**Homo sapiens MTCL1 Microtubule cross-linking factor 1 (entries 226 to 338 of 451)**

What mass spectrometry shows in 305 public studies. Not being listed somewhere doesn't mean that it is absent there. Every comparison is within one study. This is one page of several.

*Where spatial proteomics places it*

ribosome and protein complexes [A549 cells]

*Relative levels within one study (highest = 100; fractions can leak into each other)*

kidney cancer cell lines 100, pleura cancer cell lines 67, thyroid cancer cells 56, central nervous system cancer cell lines 50, down to bone cancer cell lines 22
MDA-MB-157 cells 100, HCC1143 cells 88, SUM149PT cells 52, HCC38 cells 39, down to T47D cells 21
MDA-MB-468 cells 100, BT-549 cells 89, MDA-MB-231 cells 87, HCC1599 cells 49, down to SUM185PE cells 23
foreskin fibroblasts 100, induced pluripotent stem cells 45, embryoid bodies 37
foreskin fibroblasts 100, embryonic stem cells 64, embryoid bodies 57
COG-LL-402h cells 100, COG-LL-319h cells 91, RCH-ACV cells 79, 697 cells 72, down to MOLT-13 cells 10
MHH-CALL-3 cells 100, RCH-ACV cells 67, 697 cells 64, COG-LL-319h cells 46, down to CCRF-SB cells 3
SU.86.86 cells 100, KYSE-270 cells 30, COR-L24 cells 17, TT cells 9
RPE1 cells 100, U2OS cells 39, HCT116 cells 37, HEK293T cells 18
PH5CH hepatocytes 100, HLF cells 98, PLC/PRF/5 cells 82, HLE cells 70, down to Huh7 cells 11
BLM cells 100, A431 cells 93, LPS141 cells 84, SK-MEL-147 cells 71, down to SK-MEL-2 cells 21
PANC-1 cells 100, MIA PaCa-2 cells 100, Panc 10.05 cells 86, SW1990 cells 57, down to AsPC-1 cells 1
GAMG cells 100, A549 cells 99, RKO cells 62, U2OS cells 52, down to HepG2 cells 3
PH5CM-LTb1 cells 100, PH5CH-LTm cells 85, PH5CH cells 73, HLF cells 72, down to Huh7 cells 8
NIH:OVCAR-3 cells 100, SK-OV-3 cells 69, CaOV3 cells 52, ES-2 cells 38, down to OVSAHO cells 13
fractions of HEK293T cells: REEP5-positive ER membrane vesicles 100, microsomes 9, whole 6

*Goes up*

gemcitabine (20 nM, 24 h) vs untreated, in human A375 melanoma cells: 2.6× (n=3)
DZNep vs vehicle, mock-infected, in primary normal human bronchial epithelial cells (NHBE) grown in culture: 1.5× (n=6)
SARS-CoV infection vs mock, both vehicle-treated, in primary normal human bronchial epithelial cells (NHBE) grown in culture: 3× (n=6)
SARS-CoV-2 infection vs mock, both vehicle-treated, in primary normal human bronchial epithelial cells (NHBE) grown in culture: 1.6× (n=6)
SARS-CoV-2 infection (24 h) vs mock, in human Calu-3 cells: 1.4× (n=3)
YRDC knockdown vs control knockdown, both in high threonine medium, in human GSC456 glioblastoma stem cells: 1.4× (n=4)
gefitinib-resistant HCC827/GR vs parental HCC827, in human HCC827 lung adenocarcinoma cells: 2× (n=3)
PRMT6 knockout vs none, both in JMJD5 knockout cells, in human HepG2 cells: 1.7× (n=3)
day 17 of differentiation vs day 0, in human induced pluripotent stem cells differentiated into keratinocytes in culture: 1.8× (n=5)
passage 0 vs day 17 of differentiation, in human induced pluripotent stem cells differentiated into keratinocytes in culture: 1.8× (n=5)
day 5 vs day 3 of doxycycline-induced NGN3 differentiation, in human NGN3-inducible iPSC-derived neurons (NGN3m line) differentiated in culture: quantified only in Day 5 (n=3)
differentiation day 3 (72 h) vs proliferating myoblasts (day -1), in immortalized human KM155C25 skeletal muscle satellite cells: 1.7× (n=3)
differentiation day 4 (96 h) vs proliferating myoblasts (day -1), in immortalized human KM155C25 skeletal muscle satellite cells: 1.8× (n=3)
tamoxifen-resistant (TAMR) cells with 4-hydroxytamoxifen vs parental cells in normal medium, in human MCF7 breast cancer cells: quantified only in TAMR (n=3)
PC3 prostate cancer cells vs benign RWPE-1 cells, both in MEM, in human PC3 prostate cancer cells vs human RWPE-1 benign prostate epithelial cells: 2.7× (n=3)
differentiated vs undifferentiated, wild type, in human SH-SY5Y neuroblastoma cells: quantified only in Diff WT (n=3)
SW620 vs SW480 cells, in human SW620 colorectal adenocarcinoma cells vs human SW480 colorectal adenocarcinoma cells: 1.5× (n=3)

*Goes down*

24 h after induction vs uninduced, both DMSO vehicle, in chromatin fraction of human BLaER1 cells: 2.5× (n=3)
1% O2 vs 20% O2 for 7 days, in primary human coronary artery endothelial cells cultured for 7 days: quantified only in 20% O2 (n=5)
cortical organoids (IDMA medium) vs undifferentiated iPSCs, in 10-week cortical organoids differentiated from human induced pluripotent stem cells vs human induced pluripotent stem cells (UCLiOO017-A-1 line): quantified only in iPSC (n=3)
14 days of differentiation (PBS) vs undifferentiated, in human neural stem cells differentiated in culture for 14 days vs human neural stem cells in culture: 1.8× (n=3)
5 µM FRB44 vs untreated, in patient-derived GNS166 glioma stem cells cultured as adherent neural stem cell cultures: 1.5× (n=4)
5 µM FRB56 vs untreated, in patient-derived GNS166 glioma stem cells cultured as adherent neural stem cell cultures: 1.6× (n=4)
HBO1 overexpression vs empty vector, in human HEK293T cells: quantified only in vector control (n=3)
miR-34a vs negative control siRNA, in human HEK293T cells: 1.3× (n=5)
HCMV infection (72 h) vs mock, in wild-type cells, in human HFF-1 foreskin fibroblasts: 2.1× (n=4)
HCMV infection (48 h) vs mock, in ZAP knockout cells, in human HFF-1 foreskin fibroblasts: 1.6× (n=4)
PSTK knockout vs wild type, both treated with BSO, in human HT-1080 cells: 1.6× (n=5)
PHD2 and GSTP1 double knockout vs control, in human HT29 colorectal cancer cells: 1.6× (n=3)
day 1 vs day 0 of neuronal differentiation, in H9 human embryonic stem cells differentiating into induced neurons by NGN2 induction: 1.7× (n=2)
day 2 vs day 0 of neuronal differentiation, in H9 human embryonic stem cells differentiating into induced neurons by NGN2 induction: 1.5× (n=2)
day 4 vs day 0 of neuronal differentiation, in H9 human embryonic stem cells differentiating into induced neurons by NGN2 induction: 1.4× (n=2)
day 6 vs day 0 of neuronal differentiation, in H9 human embryonic stem cells differentiating into induced neurons by NGN2 induction: 1.6× (n=2); this study has 2 more such comparisons
day 10 of neuronal differentiation vs undifferentiated iPSCs, in human KOLF2.1J iPSCs differentiated into neurons in culture: 1.6× (n=5)
day 14 of neuronal differentiation vs undifferentiated iPSCs, in human KOLF2.1J iPSCs differentiated into neurons in culture: 2.5× (n=5)
day 21 of neuronal differentiation vs undifferentiated iPSCs, in human KOLF2.1J iPSCs differentiated into neurons in culture: 1.7× (n=5)
day 28 of neuronal differentiation vs undifferentiated iPSCs, in human KOLF2.1J iPSCs differentiated into neurons in culture: 2.1× (n=5)
day 7 of differentiation vs day 0 iPSCs, in human Ff-I01 iPSCs differentiated into hepatocyte-like cells in 2D culture: 1.9× (n=3)
day 9 of differentiation vs day 0 iPSCs, in human Ff-I01 iPSCs differentiated into hepatocyte-like cells in 2D culture: 1.6× (n=3)
erdafitinib-resistant vs parental, in human JMSU1 bladder cancer cells: 1.8× (n=3)
50 µM forskolin (24 h) vs ethanol solvent control, in human KGN granulosa tumor cells: 2.7× (n=3)
dexamethasone plus spironolactone 10 µM vs solvent control, in human MM1.S multiple myeloma cells: 1.6× (n=4)
RMC-7977 (168 h) vs DMSO, in human PANC-1 pancreatic cancer cells: 1.6× (n=3)
5 uM brequinar (7 days) vs DMSO, in human PaTu-8902 pancreatic cancer cells: 1.3× (n=3)
compound T (48 h) vs DMSO, in human PC3 cells: 2.2× (n=3)
day 3 vs day 0 of neuronal induction, 2D culture, in human ReNcell neural stem cells differentiated into neurons: 1.3× (n=2)
day 8 vs day 0 of neuronal induction, 2D culture, in human ReNcell neural stem cells differentiated into neurons: 1.5× (n=2)
day 18 vs day 0 of neuronal induction, 2D culture, in human ReNcell neural stem cells differentiated into neurons: 2.6× (n=2)
day 3 vs day 0 of neuronal induction, 3D culture, in human ReNcell neural stem cells differentiated into neurons: 1.5× (n=2); this study has 2 more such comparisons
rosiglitazone vs DMSO (8 days), in in vitro differentiated human SGBS adipocytes: 1.8× (n=3)
4 days vs 0 min of differentiation, in human pluripotent stem cells differentiating into cerebral organoids: 1.4× (n=4)
8 days vs 0 min of differentiation, in human pluripotent stem cells differentiating into cerebral organoids: 1.8× (n=4)
hypoxia vs normoxia, both at pH 6.4, in human SW1222 colorectal cancer cells: 2.3× (n=3)
Semliki Forest virus infection vs mock, in human THP-1 cells: 3.5× (n=4)

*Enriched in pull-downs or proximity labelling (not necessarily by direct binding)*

2'MOE phosphorothioate SSO pull-down vs beads alone, in streptavidin bead pull-downs from lysates of differentiated human KM571 muscle cells: quantified only in 2'MOE SSO (n=3)
FLAG-MAPK1 pull-down vs empty vector pull-down, in anti-FLAG pull-downs from human HCT116 colon cancer cells: 2.8× (n=6)
wild-type TTP-APEX2 pull-down vs GFP-APEX2 pull-down, in streptavidin pull-downs of APEX2-labelled proteins from human HEK293 cells expressing APEX2-fused constructs: 3.6× (n=3)
PRICKLE2 miniTurboID vs miniTurboID alone, in streptavidin pull-downs of biotinylated proteins from human HEK293 T-REx cells expressing miniTurboID-V5: 3.2× (n=5)
GFP-WDFY2 pull-down vs GFP alone, in GFP-Trap pull-downs from human hTERT-RPE1 cells stably expressing GFP-WDFY2 vs GFP-Trap pull-downs from human hTERT-RPE1 cells stably expressing GFP: 18× (n=3)
anti-DCAF1 pull-down vs IgG pull-down, VPR08 (150)-treated cells, in immunoprecipitates from human JJN3 myeloma cells: 3× (n=3)
anti-DCAF1 pull-down vs IgG pull-down, VPR08 (300)-treated cells, in immunoprecipitates from human JJN3 myeloma cells: 2.6× (n=3)
anti-NOP14 pull-down vs isotype IgG control, DMSO-treated cells, in antibody pull-downs from DSSO-crosslinked human Jurkat cells: quantified only in NOP14 Ab, DMSO (n=4)
anti-NOP14 pull-down vs isotype IgG control, cells treated with 10 nM vioprolide A, in antibody pull-downs from DSSO-crosslinked human Jurkat cells: quantified only in NOP14 Ab, VioA (n=4)
FLAG-GFP PPP2R1A pull-down vs FLAG-GFP alone, in FLAG-GFP tandem affinity purifications from human MCF10A cells: quantified only in MCF10A PPP2R1A (n=3)
FLAG-GFP PPP2R1A pull-down vs FLAG-GFP alone, in FLAG-GFP tandem affinity purifications from human MDA-MB-231 cells: quantified only in MDA PPP2R1A (n=3)
TYK2-TurboID vs TurboID-GFP-NES, both with IFN-α2 for 20 min, in streptavidin pull-downs of biotinylated proteins from human MRC-5/hTERT lung fibroblasts expressing TurboID fusions: 8.4× (n=3)
TYK2-TurboID vs TurboID-GFP-NES, both with IFN-α2 for 120 min, in streptavidin pull-downs of biotinylated proteins from human MRC-5/hTERT lung fibroblasts expressing TurboID fusions: quantified only in TYK2 120 min (n=3)
TMEM9B-AS1 RNA pull-down vs negative control RNA pull-down, in RNA pull-downs from differentiated primary human skeletal muscle myotubes: quantified only in TMEM9B-AS1 RNA (n=3)

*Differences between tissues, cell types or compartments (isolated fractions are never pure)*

late vs early endosomes, infected without amphotericin B, in Homo sapiens A549 cells: 1.9× lower (n=3)
cancer-associated fibroblasts vs cancer cell lines, in Homo sapiens: 3.7× higher (n=3)
fibroblasts vs iPSCs, in Homo sapiens: 2.1× higher (n=3)
foreskin fibroblasts vs HS980 embryonic stem cells, in Homo sapiens: 1.5× higher (n=3)
HepG2 cells vs PH5CH hepatocytes, in Homo sapiens: 5.2× lower (n=3)
HT-29 cells vs iPSCs, in Homo sapiens: 1.4× lower (n=3)
HUVECs vs iPSCs, in Homo sapiens: 2.7× higher (n=3)
KURAMOCHI vs NIHOVCAR3 cells, in Homo sapiens: 4.3× lower (n=6)

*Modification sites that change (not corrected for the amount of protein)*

S1106 phosphorylation (Q9Y4B5): cisplatin for 24 h vs untreated, V5 control cells, in human OVCAR5 ovarian cancer cells: 1.7× lower (n=4)
S1385 phosphorylation (Q9Y4B5): USP7 inhibitor (2 h) vs untreated, in human retinal pigment epithelial cells: 1.7× higher (n=3)
S1385 phosphorylation (Q9Y4B5): okadaic acid vs untreated, in human retinal pigment epithelial cells: 1.9× higher (n=3)
S1387 phosphorylation (Q9Y4B5): 10% serum (10 min) vs untreated, in human MIA PaCa-2 cells: 21× higher (n=4)
S1387 phosphorylation (Q9Y4B5): USP7 inhibitor (4 h) vs untreated, in human retinal pigment epithelial cells: 1.4× higher (n=2)
S1387 phosphorylation (Q9Y4B5): okadaic acid vs untreated, in human retinal pigment epithelial cells: 1.3× higher (n=3)
S1388 phosphorylation (Q9Y4B5): USP7 inhibitor (2 h) vs untreated, in human retinal pigment epithelial cells: 1.4× higher (n=3)
S1388 phosphorylation (Q9Y4B5): USP7 inhibitor (4 h) vs untreated, in human retinal pigment epithelial cells: 1.5× higher (n=2)
S1388 phosphorylation (Q9Y4B5): okadaic acid vs untreated, in human retinal pigment epithelial cells: 1.6× higher (n=3)
S1390 phosphorylation (Q9Y4B5): DYRK1B-SFB overexpression (doxycycline, 36 h) vs DYRK1B control line, in human RPE1 epithelial cells: 2.4× higher (n=2)
S1399 phosphorylation (Q9Y4B5): 10% serum (10 min) vs untreated, in human cardiac myocytes (HCM) in culture: 2.2× higher (n=4)
S1399 phosphorylation (Q9Y4B5): DYRK1A(WT)-SFB overexpression vs parental, in human RPE-1 retinal pigment epithelial cells: 4.3× higher (n=4)
S1399 phosphorylation (Q9Y4B5): kinase-dead DYRK1A(K188R)-SFB vs wild-type DYRK1A-SFB overexpression, in human RPE-1 retinal pigment epithelial cells: 4.1× lower (n=4)
S1434 phosphorylation (Q9Y4B5): 10% serum (10 min) vs untreated, in human cardiac myocytes (HCM) in culture: 2× higher (n=4)
S1434 phosphorylation (Q9Y4B5): 10% serum (10 min) vs untreated, in human DLD-1 cells: 2.4× higher (n=4)
S1514 phosphorylation (Q9Y4B5): Prostetin (250 nM, 1 h) vs DMSO, both stimulated with bFGF, in human D425 medulloblastoma cells: 1.8× lower (n=3)
S1514 phosphorylation (Q9Y4B5): cisplatin for 24 h vs untreated, V5-CT45 cells, in human OVCAR5 ovarian cancer cells: 2.7× lower (n=4)
S1514 phosphorylation (Q9Y4B5): vvDD-IL2 vaccinia virus infection vs mock, in human PANC-1 pancreatic carcinoma cells: 1.4× lower (n=4)
S1514 phosphorylation (Q9Y4B5): USP7 inhibitor (2 h) vs untreated, in human retinal pigment epithelial cells: 1.4× lower (n=3)
S1514 phosphorylation (Q9Y4B5): DYRK1B-SFB overexpression (doxycycline, 36 h) vs DYRK1B control line, in human RPE1 epithelial cells: 1.9× lower (n=2)